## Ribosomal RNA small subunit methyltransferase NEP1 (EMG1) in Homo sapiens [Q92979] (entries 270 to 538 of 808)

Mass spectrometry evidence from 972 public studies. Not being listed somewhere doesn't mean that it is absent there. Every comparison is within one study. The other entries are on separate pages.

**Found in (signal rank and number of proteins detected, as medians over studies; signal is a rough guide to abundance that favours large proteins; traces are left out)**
embryoid bodies	no. 2200 of 7200 (1 study)
endothelial colony forming cells	no. 2400 of 8300 (1 study)
EBC-1 cells	no. 1900 of 5000 (2 studies)
C1R cells	no. 1300 of 2200 (1 study)
memory T cells	no. 2000 of 5500 (1 study)
diffuse intrinsic pontine glioma cells	no. 1400 of 2600 (1 study)
rectal cancer	no. 1700 of 4000 (1 study)
Caco-2 cells	no. 1900 of 5200 (5 studies, 1200 to 2900)
NLF cells	no. 1600 of 3600 (1 study)
OVSAHO cells	no. 1900 of 5000 (1 study)
fibroblasts	no. 2000 of 5700 (6 studies, 1300 to 5000)
naive pluripotent stem cells	no. 1800 of 4300 (1 study)
skin fibroblasts	no. 1900 of 5000 (2 studies, 1800 to 2000)
WPMY-1 cells	no. 1500 of 3100 (1 study)
KG-1a cells	no. 2100 of 6000 (1 study)
OE33 cells	no. 1800 of 4600 (2 studies, 1300 to 2300)
SK-N-SH cells (Homo sapiens with Japanese encephalitis virus)	no. 1500 of 3200 (1 study)
Huh7 xenograft tumor (Homo sapiens with Mus musculus)	no. 1800 of 4400 (1 study)
THP-1 cells (Homo sapiens with Semliki Forest virus)	no. 1900 of 4900 (1 study)
NCI-H1975 cells	no. 2000 of 5500 (2 studies)
fibroblasts (Homo sapiens with human cytomegalovirus)	no. 2200 of 6600 (1 study)
blood outgrowth endothelial cells	no. 2500 of 8300 (1 study)
SK-N-SH cells (Homo sapiens with West Nile virus)	no. 1600 of 3200 (1 study)
GAMG cells	no. 2300 of 7000 (2 studies)
induced regulatory T cells	no. 1600 of 3500 (1 study)
HPNE cells	no. 1900 of 4900 (1 study)
HSMM-C3 cells	no. 1800 of 4100 (1 study)
UT-7 cells	no. 2100 of 5900 (1 study)
A549-ACE2 cells (Homo sapiens with Severe acute respiratory syndrome coronavirus 2)	no. 2100 of 5700 (3 studies, 1700 to 2300)
epidermis of skin equivalent	no. 1700 of 3700 (1 study)
JSQ-3 cells	no. 1600 of 3300 (1 study)
colon organoids	no. 2400 of 7500 (1 study)
low-grade serous ovarian cancer cells	no. 1600 of 3400 (1 study)
VL-17A cells	no. 2200 of 6100 (1 study)
bone marrow mesenchymal stem cells	no. 2300 of 7100 (1 study)
ML-2 cells	no. 2100 of 5800 (1 study)
SW48 cells	no. 1600 of 3400 (1 study)
NB1 cells	no. 2500 of 8300 (2 studies, 1400 to 3700)
U937 cells	no. 2000 of 5400 (6 studies, 1900 to 2200)
activated CD4+ T cells	no. 1600 of 3400 (1 study)
BT-20 cells	no. 2500 of 8100 (1 study)
22Rv1 cells	no. 2000 of 5200 (7 studies, 880 to 4600)
MNT-1 cells	no. 2100 of 5800 (2 studies, 1900 to 2400)
SK-N-SH cells	no. 1600 of 3300 (1 study)
A549-ACE2 cells (Homo sapiens with Severe acute respiratory syndrome-related coronavirus)	no. 2100 of 5700 (1 study)
iPSC-derived midbrain progenitor cells	no. 2300 of 6700 (1 study)
conventional CD4+ T cells	no. 1500 of 3000 (1 study)
KM12C cells	no. 2300 of 6800 (1 study)
T cells	no. 1800 of 3900 (6 studies, 930 to 2200)
CD3+ T cells	no. 1600 of 3100 (1 study)
T47D cells	no. 2200 of 5900 (3 studies, 2100 to 3600)
OECM-1 cells	no. 2300 of 6700 (1 study)
internal thoracic artery endothelial cells	no. 1600 of 3000 (1 study)
HLE-B3 cells	no. 2000 of 4600 (1 study)
epithelial cells	no. 1500 of 2900 (1 study)
iPSC-derived microglia	no. 2400 of 6700 (2 studies, 2300 to 2400)
EOL-1 cells	no. 2200 of 5900 (1 study)
proximal tubular epithelial cells	no. 2300 of 6400 (1 study)
regulatory T cells	no. 1600 of 3100 (1 study)
dermal microvascular endothelial cells	no. 2400 of 6700 (2 studies, 910 to 3900)
Burkitt lymphoma tumor	no. 2000 of 4900 (1 study)
peripheral blood leukemia cells	no. 2200 of 5600 (3 studies, 2000 to 2300)
SKM-1 cells	no. 2300 of 6000 (1 study)
PNT1A cells	no. 2100 of 5300 (1 study)
mesenchymal stem cells	no. 2500 of 6900 (2 studies, 2000 to 3000)
microglia	no. 2500 of 7200 (1 study)
CD8+ T cells	no. 1500 of 2600 (3 studies, 1200 to 1800)
PL45 cells	no. 1500 of 2500 (1 study)
MOLT-16 cells	no. 1700 of 3400 (1 study)
SD-1 cells	no. 2300 of 5700 (1 study)
A549-hACE2 cells (Homo sapiens with Severe acute respiratory syndrome coronavirus 2)	no. 2500 of 6700 (1 study)
bladder cancer cell lines	no. 2100 of 4900 (1 study)
granulosa cells	no. 2200 of 5200 (2 studies, 1400 to 3000)
brain microvascular endothelial cells	no. 2100 of 4900 (5 studies, 1800 to 2400)
A549-hACE2 cells	no. 2500 of 6700 (1 study)
SUP-T1 cells	no. 1600 of 2700 (2 studies, 1200 to 1900)
blastocyst	no. 2300 of 5800 (1 study)
HFF-1 cells	no. 2200 of 5400 (3 studies, 2000 to 3000)
Hs 578T cells	no. 2300 of 5600 (2 studies, 2200 to 2400)
melanoma	no. 2600 of 7300 (3 studies, 1500 to 4900)
RS4;11 cells	no. 2300 of 5800 (1 study)
Kasumi-1 cells	no. 2000 of 4500 (3 studies, 1700 to 2400)
Caki-2 cells	no. 1700 of 3300 (1 study)
PC-3 cells	no. 2300 of 5800 (10 studies, middle half 1900 to 2700)
low-grade serous ovarian carcinoma cell lines	no. 2300 of 5500 (1 study)
U251 cells	no. 2500 of 6600 (2 studies, 1500 to 3500)
cerebral organoids	no. 2500 of 6800 (5 studies, 2200 to 4600)
keratinocytes	no. 2000 of 4100 (6 studies, 1400 to 2500)
peripheral blood AML blasts	no. 2300 of 5500 (1 study)
MKN cells	no. 1500 of 2200 (1 study)
CD34+ bone marrow cells	no. 2000 of 4100 (1 study)
liver sinusoidal endothelial cells	no. 2600 of 6800 (1 study)
Huh-7 Lunet cells	no. 1600 of 2700 (1 study)
NCI-H1568 cells	no. 2600 of 7200 (1 study)
92-1 cells	no. 1700 of 2900 (1 study)
intracellular in epithelial cells (Pseudomonas aeruginosa with Homo sapiens)	no. 2000 of 4200 (1 study)
CCRF-CEM cells	no. 1900 of 3600 (1 study)
colorectal tumor	no. 2400 of 6100 (3 studies, 670 to 3700)
LNCaP AI cells	no. 2600 of 6700 (1 study)
liver metastasis	no. 2600 of 7000 (1 study)
BT-474 cells	no. 2400 of 5800 (4 studies, 2000 to 3900)
SKOV3-IP1 cells	no. 2500 of 6300 (1 study)
Hep3B2.1-7 cells	no. 2600 of 6600 (1 study)
iPSC-derived cardiac cells	no. 2600 of 6800 (1 study)
hESC-derived organoids	no. 2700 of 7200 (1 study)
RPTEC/TERT1 cells	no. 1800 of 3300 (2 studies, 1500 to 2200)
KARPAS-45 cells	no. 1900 of 3400 (1 study)
SK-OV-3 cells	no. 2200 of 4900 (2 studies, 2000 to 2500)
BT40 cells	no. 2200 of 4600 (1 study)
pancreatic stellate cells	no. 2100 of 4200 (1 study)
oral squamous cell carcinoma	no. 2200 of 4600 (1 study)
H9 embryonic stem cells	no. 2200 of 4600 (1 study)
urothelial cells (Homo sapiens with BK polyomavirus)	no. 2800 of 7500 (1 study)
NUGC cells	no. 1500 of 2200 (1 study)
NB4 cells	no. 2300 of 4900 (2 studies, 2200 to 2400)
Huh7 cells (Homo sapiens with MERS coronavirus)	no. 2700 of 6900 (1 study)
MM6 cells	no. 2500 of 5900 (1 study)
SNU-423 cells	no. 2700 of 6600 (1 study)
DAOY cells	no. 2500 of 5900 (2 studies, 1300 to 3800)
C3A cells	no. 1900 of 3400 (1 study)
THP-1 macrophages	no. 2500 of 5600 (4 studies, 1800 to 2900)
HPAF-II cells	no. 2300 of 4900 (1 study)
renal proximal tubular epithelial cells	no. 2900 of 7500 (1 study)
B cells	no. 2200 of 4400 (2 studies, 1200 to 3200)
A-498 cells	no. 2400 of 5300 (2 studies, 1700 to 3200)
renal proximal tubular epithelial cells (Homo sapiens with BK polyomavirus)	no. 2900 of 7500 (1 study)
HPDE cells	no. 1700 of 2500 (1 study)
KMS-34 cells	no. 2300 of 4700 (1 study)
Ishikawa cells	no. 2400 of 5400 (2 studies, 2200 to 2700)
CHME3 cells	no. 2100 of 3800 (1 study)
WM239A cells	no. 2800 of 7200 (1 study)
HMEC-1 cells	no. 1900 of 3300 (1 study)
TEX cells	no. 2800 of 6800 (1 study)
Capan-2 cells	no. 2400 of 4900 (1 study)
SW480 and SW620 cells	no. 2000 of 3700 (1 study)
adipose-derived stem cells	no. 1900 of 3100 (1 study)
SK-HEP-1 cells	no. 2000 of 3600 (1 study)
KCNR cells	no. 3100 of 8700 (1 study)
SK-N-SH cells (Homo sapiens with Severe acute respiratory syndrome coronavirus 2)	no. 2300 of 4600 (1 study)
HCT-15 cells	no. 2600 of 5900 (2 studies, 1500 to 3700)
OMM2.5 cells	no. 2000 of 3400 (1 study)
lung	no. 3200 of 8800 (3 studies, 2900 to 4600)
pancreatic islets	no. 2600 of 5800 (2 studies, 2100 to 3100)
MOLT-4 cells	no. 2600 of 5600 (2 studies, 1700 to 3400)
PEER cells	no. 2000 of 3400 (1 study)
jejunal enteroids	no. 2800 of 6700 (1 study)
A549 cells (Homo sapiens with Severe acute respiratory syndrome coronavirus 2)	no. 2200 of 4100 (4 studies, 1000 to 3400)
HFF-1 cells (Homo sapiens with Human betaherpesvirus 5)	no. 2400 of 5100 (1 study)
enteroids	no. 2700 of 6300 (1 study)
NCI-H929 cells	no. 3200 of 8500 (1 study)
urothelial cells	no. 3000 of 7500 (1 study)
NCI-H838 cells	no. 2000 of 3100 (1 study)
primary hepatocytes	no. 2600 of 5400 (2 studies, 2200 to 2900)
HPB-ALL cells	no. 2000 of 3200 (1 study)
Mono-Mac-6 cells	no. 2700 of 6000 (1 study)
AC16 cells (Homo sapiens with Severe acute respiratory syndrome coronavirus 2)	no. 2300 of 4400 (1 study)
brain	no. 2800 of 6300 (1 study)
Mast97 cells	no. 3300 of 8700 (1 study)
P12-ICHIKAWA cells	no. 2100 of 3300 (1 study)
COR-L24 cells	no. 3300 of 8500 (1 study)
glioblastoma stem cells	no. 1900 of 2900 (2 studies, 1700 to 2200)
A549 cells (Homo sapiens with Simian adenovirus Y25 with Severe acute respiratory syndrome coronavirus 2)	no. 2900 of 6400 (1 study)
monocyte-derived macrophages	no. 2700 of 5900 (3 studies, 1300 to 4000)
amniotic fluid cells	no. 1900 of 2700 (1 study)
DKFZ-BT66 cells	no. 2700 of 5700 (1 study)
exocrine pancreas	no. 2700 of 5800 (2 studies, 2500 to 3000)
LM2 cells	no. 3100 of 7400 (1 study)
kidney tubular epithelial cells	no. 3500 of 9200 (1 study)
breast tumor	no. 2500 of 4600 (3 studies, 1000 to 3400)
Huh7 cells (Homo sapiens with SARS coronavirus)	no. 2900 of 6500 (1 study)
glioblastoma cells	no. 3000 of 6800 (4 studies, 1200 to 3800)
Expi293F cells	no. 2100 of 3400 (1 study)
BJ-5ta cells	no. 2900 of 6400 (1 study)
SET-2 cells	no. 2800 of 5900 (1 study)
articular chondrocytes	no. 3100 of 7200 (1 study)
lung microvascular endothelial cells	no. 2500 of 4600 (1 study)
A431/CCKBR cells	no. 2200 of 3500 (1 study)
kidney tubules	no. 2600 of 5000 (1 study)
mesangial cells	no. 3100 of 6800 (1 study)
HK-2 cells (Homo sapiens with Severe acute respiratory syndrome coronavirus 2)	no. 2400 of 4300 (1 study)
MAST109 cells	no. 3500 of 8700 (1 study)
NBL-S cells	no. 2300 of 3900 (1 study)
transplanted colon organoids	no. 2600 of 4700 (1 study)
olfactory neuroepithelial cells	no. 2000 of 2900 (1 study)
foreskin fibroblasts	no. 3200 of 7200 (1 study)
GSC456 glioblastoma stem cells	no. 3200 of 7000 (1 study)
JJN-3 cells	no. 3500 of 8400 (1 study)
BT-549 cells	no. 3000 of 5900 (2 studies, 1900 to 4000)
SiHa cells (Homo sapiens with Human papillomavirus type 16)	no. 2400 of 3900 (1 study)
iPSC-derived neuronal cells	no. 3400 of 7600 (1 study)
MCF7 and T47D cells	no. 3300 of 7400 (1 study)
HSB-2 cells	no. 2200 of 3300 (1 study)
colorectal adenoma	no. 2800 of 5200 (2 studies, 2600 to 3000)
HFFF-TERT fibroblasts (Homo sapiens with human cytomegalovirus)	no. 3000 of 5800 (1 study)
ERα-CALUX cells	no. 2700 of 4700 (1 study)
iPSC-derived macrophages	no. 3300 of 7200 (2 studies, 2900 to 3700)
meibomian gland carcinoma cells	no. 2400 of 3800 (1 study)
neurons	no. 3000 of 5800 (1 study)
intermediate monocytes	no. 2500 of 4100 (1 study)
LM3 cells	no. 2900 of 5300 (1 study)
stem cell-derived cerebral organoids	no. 2900 of 5600 (1 study)
urothelial tumoroids	no. 2400 of 3800 (1 study)
medulloblastoma tumor	no. 3600 of 8300 (1 study)
LOUCY cells	no. 2400 of 3600 (1 study)
ALL-SIL cells	no. 2300 of 3300 (1 study)
double-positive cells	no. 3000 of 5800 (1 study)
MDA-MB-468 cells	no. 3100 of 6200 (4 studies, 2600 to 4100)
CD4+CCR6+ T cells	no. 2800 of 5000 (1 study)
fibroblasts (Homo sapiens with Human betaherpesvirus 5)	no. 3300 of 6900 (1 study)
iPSC-derived astrocytes	no. 3300 of 6900 (3 studies, 2400 to 4700)
cancer-associated fibroblasts	no. 3300 of 6700 (2 studies, 2700 to 3800)
medulloblastoma	no. 3500 of 7700 (2 studies)
BeWo b30 cells	no. 2600 of 4000 (1 study)
KBM-7 cells	no. 3500 of 7500 (1 study)
HFFF-TERT fibroblasts (Homo sapiens with Human betaherpesvirus 5)	no. 3600 of 7800 (1 study)
osteoblasts	no. 3400 of 7100 (1 study)
induced neurons	no. 3800 of 8700 (2 studies, 3100 to 4500)
cultured breast cell line	no. 3400 of 6900 (1 study)
peripheral blood mononuclear cells	no. 3200 of 6100 (4 studies, 960 to 4000)
intestinal epithelial cell monolayers	no. 3000 of 5500 (1 study)
jejunal mucosa	no. 3300 of 6400 (1 study)
WaGa cells (Homo sapiens with Merkel cell polyomavirus)	no. 2700 of 4200 (1 study)
SK-BR-3 cells	no. 3100 of 5700 (2 studies)
OKF6/TERT1 cells	no. 2700 of 4100 (1 study)
prostate cancer organoids	no. 3500 of 7100 (1 study)
ARPE-19 cells	no. 3400 of 6600 (2 studies, 3000 to 3800)
skin	no. 3000 of 5000 (2 studies, 2900 to 3000)
midbrain organoids	no. 3300 of 6300 (1 study)
iPSC-derived astrocytes (Homo sapiens with JC polyomavirus)	no. 3600 of 7600 (1 study)
adrenal gland	no. 3500 of 6900 (2 studies, 3400 to 3600)
HFFF-TERT fibroblasts	no. 3500 of 6900 (2 studies, 2400 to 4600)
HFFF-TERT fibroblasts (Homo sapiens with Vaccinia virus)	no. 3500 of 6900 (2 studies, 2500 to 4500)
carotid atherosclerotic plaque	no. 2800 of 4400 (1 study)
liver	no. 3200 of 5800 (6 studies, 2500 to 4500)
breast	no. 3400 of 6600 (2 studies, 3100 to 3700)
K029A cells	no. 3400 of 6600 (1 study)
placenta barrier model	no. 3600 of 7000 (1 study)
MKL-1 cells (Homo sapiens with Merkel cell polyomavirus)	no. 2700 of 3900 (1 study)
pancreas	no. 3400 of 6300 (2 studies, 2800 to 3900)
peripheral blood leukocytes	no. 2700 of 4100 (1 study)
MDA-MB-231-LM2 cells	no. 3200 of 5600 (1 study)
ovarian tumor	no. 3700 of 7300 (3 studies, 2600 to 3700)
iPSC-derived cardiomyocytes	no. 3400 of 6400 (4 studies, 2000 to 4200)
KURAMOCHI cells	no. 3100 of 5100 (1 study)
lung tumor	no. 3600 of 6800 (2 studies, 3100 to 4000)
kidney cortex	no. 3400 of 6200 (1 study)
lentoid bodies	no. 4100 of 8700 (1 study)
LGG275 astrocytoma cells	no. 3200 of 5300 (1 study)
pancreatic neuroendocrine neoplasm	no. 3700 of 7000 (1 study)
esophagus	no. 3500 of 5900 (2 studies, 3200 to 3900)
hepatic stellate cells	no. 3700 of 6400 (1 study)
bile duct	no. 3200 of 4600 (1 study)
kidney	no. 3700 of 6400 (1 study)
dermal lymphatic endothelial cells	no. 3200 of 4600 (1 study)
iPSC-derived myoblasts	no. 3600 of 5700 (1 study)
MRC-5 cells (Homo sapiens with Simian adenovirus Y25 with Severe acute respiratory syndrome coronavirus 2)	no. 3700 of 5900 (1 study)
OCI-Ly1 cells	no. 4300 of 7900 (1 study)
soleus muscle	no. 3700 of 5800 (1 study)
iPSC-derived neural cells	no. 4400 of 8300 (1 study)
skin organoid epidermis	no. 4100 of 7100 (1 study)
colon goblet cells	no. 4000 of 6800 (1 study)
RC-K8 cells	no. 4400 of 7800 (1 study)
iPSC-derived neurons	no. 4100 of 6900 (5 studies, 880 to 4500)
pleura	no. 3700 of 5500 (1 study)
metastatic pancreatic ductal adenocarcinoma tumor	no. 4300 of 7000 (1 study)
retinal pigment epithelium	no. 4300 of 7100 (1 study)
pericytes	no. 4100 of 6500 (1 study)
pancreatic tumor	no. 4700 of 8200 (2 studies)
MRC-5 cells	no. 4100 of 5900 (1 study)